# (thale cress) hypothetical protein (At1g69210), Arabidopsis thaliana

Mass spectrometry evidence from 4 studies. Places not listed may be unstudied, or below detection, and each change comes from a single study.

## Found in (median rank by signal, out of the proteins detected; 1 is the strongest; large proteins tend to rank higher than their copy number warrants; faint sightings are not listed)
* seedling [#3700 of 5800 (1 study)]
* whole plant [#5500 of 10000 (1 study)]

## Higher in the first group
* ciaf1-1 mutant vs wild type Col-0 — leaves of mature rosette of Arabidopsis thaliana — 1.6x (n=2)

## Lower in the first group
* nitrogen starvation vs control with nitrogen, in atg5 knockout — Arabidopsis thaliana plants — 2x (n=4)